## Opioid binding protein/cell adhesion molecule-like (Opcml), Mus musculus

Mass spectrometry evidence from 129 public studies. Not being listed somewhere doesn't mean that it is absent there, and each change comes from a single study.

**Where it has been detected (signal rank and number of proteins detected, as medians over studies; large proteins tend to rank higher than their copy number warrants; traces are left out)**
- cerebrospinal fluid [rank 130 of 1800 (5 studies, 93 to 170)]
- prefrontal cortex [rank 380 of 5600 (4 studies, 290 to 640)]
- dentate gyrus [rank 370 of 4700 (1 study)]
- cortex [rank 390 of 4200 (3 studies, 350 to 820)]
- thalamus [rank 580 of 8800 (1 study)]
- hypothalamus [rank 510 of 6200 (4 studies, 260 to 2000)]
- hippocampus [rank 440 of 4200 (24 studies, middle half 320 to 720)]
- cerebral cortex [rank 520 of 5600 (8 studies, middle half 280 to 1000)]
- hippocampal neurons [rank 670 of 7300 (2 studies, 290 to 1000)]
- striatum [rank 540 of 4500 (7 studies, 430 to 1300)]
- motor cortex [rank 390 of 2100 (1 study)]
- medial prefrontal cortex [rank 450 of 2400 (1 study)]
- brain [rank 690 of 5600 (29 studies, middle half 500 to 1000)]
- cortical neurons [rank 760 of 5400 (6 studies, 280 to 1700)]
- nucleus accumbens [rank 780 of 5400 (1 study)]
- cortico-hippocampal neurons [rank 690 of 4000 (1 study)]
- mixed forebrain culture [rank 800 of 3300 (1 study)]
- cultured hippocampal neurons [rank 1000 of 4400 (1 study)]
- forebrain [rank 1100 of 4700 (2 studies, 450 to 1800)]
- primary neurons [rank 1700 of 9200 (1 study)]
- cerebellum [rank 1400 of 4800 (6 studies, 1100 to 2800)]
- olfactory bulb [rank 1200 of 3600 (3 studies, 610 to 1400)]
- cortical cultures [rank 1300 of 4200 (1 study)]
- circle of Willis [rank 1300 of 4000 (1 study)]
- hippocampal slice culture [rank 900 of 1800 (1 study)]
- cortical cultures (Mus musculus with Human alphaherpesvirus 1) [rank 1400 of 4100 (1 study)]
- Purkinje cells [rank 1200 of 2600 (1 study)]
- astrocytes [rank 2700 of 6200 (1 study)]
- retina [rank 3200 of 4800 (1 study)]
- thoracic aorta [rank 4700 of 7900 (1 study)]
- microglia [rank 4400 of 6300 (1 study)]
- lung [rank 5900 of 9100 (2 studies, 5600 to 6200)]

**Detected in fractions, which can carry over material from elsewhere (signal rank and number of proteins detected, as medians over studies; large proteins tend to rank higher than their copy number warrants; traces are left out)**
- cerebral cortex, synaptoneurosomes [rank 180 of 8600 (1 study)]
- hippocampus, P2 membrane fraction [rank 130 of 2900 (1 study)]
- cerebral cortex, synaptosomes [rank 170 of 4100 (2 studies, 21 to 320)]
- striatum, extracellular vesicles [rank 77 of 790 (1 study)]
- hippocampus, synaptosomes [rank 200 of 3100 (3 studies, 140 to 250)]
- inferior colliculus, synaptosome-enriched P2 fraction [rank 370 of 4700 (1 study)]
- striatum, synaptosomes [rank 480 of 7800 (1 study)]
- cortical neurons, axons [rank 200 of 1100 (1 study)]
- forebrain, integral membranes [rank 260 of 1900 (1 study)]
- brain, synaptoneurosomes [rank 410 of 4300 (1 study)]
- brain, myelin [rank 250 of 1300 (2 studies, 180 to 310)]
- cerebral cortex, cytosol [rank 620 of 8200 (1 study)]
- cortical neurons, membranes [rank 360 of 2100 (1 study)]
- cerebral cortex, synaptic fraction [rank 320 of 1700 (1 study)]
- hippocampus, autophagic vesicles [rank 340 of 1800 (1 study)]
- hippocampus, cytosol [rank 780 of 7800 (1 study)]
- cerebral cortex, synaptic membranes [rank 300 of 1100 (1 study)]
- brain and spinal cord, myelin [rank 620 of 4400 (1 study)]
- spinal cord, insoluble fraction [rank 610 of 3800 (1 study)]
- brain, mitochondria [rank 540 of 2400 (3 studies, 260 to 550)]
- frontal cortex, synaptosomes [rank 860 of 3100 (1 study)]
- brain microvessels, microvascular fragments [rank 2700 of 9100 (1 study)]

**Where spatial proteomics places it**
- plasma membrane [cortical neurons, primary neurons]

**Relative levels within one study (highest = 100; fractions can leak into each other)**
- brain 100, liver 5, kidney 5
- cerebral cortex 100, hippocampus 83, cerebellum 32
- brain 100, kidney 13, liver 12
- brain 100, subcutaneous white adipose tissue 7
- frontal cortex 100, hippocampus 99, septum 71, striatum 62, down to cerebellum 17

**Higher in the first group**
- brain of C57BL/6J mice; 4 weeks vs 1 week of age: 1.7× (n=9)
- quiescent primary lung fibroblasts from mice, grown to confluence in culture; 450 mOsm/l medium vs 350 mOsm/l control, both at 37 °C: 1.4× (n=2)
- neocortex lysate of CD-1 mice; P0 vs E17: 2.1× (n=3)
- polysome fraction from neocortex of CD-1 mice; E17 vs E15.5: 2.4× (n=3)

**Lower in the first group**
- immortalized adult-derived mouse microglial (IMG) cells; Kdm5b knockout pool vs wild type: 1.5× (n=3)

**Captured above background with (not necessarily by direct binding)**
- primary hippocampal neurons from wild-type neonatal mice cultured to DIV12, biotinylated by antibody-guided proximity labeling; anti-IgLON5 antibody-induced IgLON5 cluster proximity labeling vs control IgG labeling: 8.1× (n=4)

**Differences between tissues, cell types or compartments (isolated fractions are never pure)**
- Mus musculus; brain capillary fraction vs whole brain lysate: 7.4× lower (n=4)
- Mus musculus; isolated brain endothelial cells vs full brain tissue: 39× lower (n=4)
- Mus musculus; cerebellum vs frontal cortex: 5.5× lower (n=8)
- Mus musculus; kidney vs brain: 21× lower (n=2)
- Mus musculus; kidney vs brain: 7.9× lower (n=2)
- Mus musculus; liver vs brain: 19× lower (n=2)
- Mus musculus; liver vs brain: 8.4× lower (n=2)